Proximity partners of an SGTA mutant lacking BAG6- and chaperone-binding sites in SGTA-knockout human HepG2 cells, compared with free BioID2

SGTA is a cytosolic co-chaperone for tail-anchored membrane proteins. Its N-terminal domain binds the ubiquitin-like domains of UBL4A and BAG6, and its central TPR domain binds the heat-shock proteins Hsp70 and Hsp90. This bait carried mutations that disrupt both of these interaction surfaces while leaving the substrate-binding domain intact. It was fused to BioID2 and expressed in SGTA-knockout HepG2 cells, and its biotinylated neighbours were compared with those of Myc-tagged BioID2 alone.

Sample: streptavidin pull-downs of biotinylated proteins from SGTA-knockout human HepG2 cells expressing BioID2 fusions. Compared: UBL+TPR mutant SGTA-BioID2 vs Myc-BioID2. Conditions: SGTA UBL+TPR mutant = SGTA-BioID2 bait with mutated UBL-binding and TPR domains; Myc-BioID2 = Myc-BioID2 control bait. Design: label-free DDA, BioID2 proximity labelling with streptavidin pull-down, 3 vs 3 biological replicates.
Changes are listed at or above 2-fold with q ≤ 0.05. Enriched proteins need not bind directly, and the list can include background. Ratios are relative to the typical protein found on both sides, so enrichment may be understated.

Of 1055 proteins compared, 7 were enriched.

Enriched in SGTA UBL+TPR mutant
symbol	fold_change	consistent_replicates
SGTA	1500x	3/3
SCFD1	11x	3/3
TWF2	2.7x	3/3

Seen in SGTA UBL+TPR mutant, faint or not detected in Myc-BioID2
gene_name	replicates_detected
CTSA	3/3
ARHGDIA	3/3
TAB2	3/3
ANXA2/ANXA2P2	3/3

Neither the BAG6 complex subunits nor Hsp70-family chaperones appear among the enriched proteins, as expected once the UBL-binding and TPR surfaces are disrupted. The SNARE-binding protein SCFD1 stands out as strongly enriched. Only a handful of proteins pass, so each should be read as a candidate neighbour rather than a confirmed partner.